PBANKA_1014900 (coatomer subunit beta, putative), Plasmodium berghei

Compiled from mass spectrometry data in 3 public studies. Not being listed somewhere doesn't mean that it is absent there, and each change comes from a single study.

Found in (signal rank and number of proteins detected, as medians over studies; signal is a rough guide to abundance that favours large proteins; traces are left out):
* zygotes | rank 440 of 1200 (1 study)
* schizonts | rank 650 of 1800 (1 study)

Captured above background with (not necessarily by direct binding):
* mCherry-PP1c pull-down vs wild-type control pull-down — anti-RFP pull-downs from Plasmodium berghei ANKA gametocytes — 3x (n=5)
* mCherry-PP1c pull-down vs wild-type control pull-down — anti-RFP pull-downs from Plasmodium berghei ANKA schizonts — 2.4x (n=5)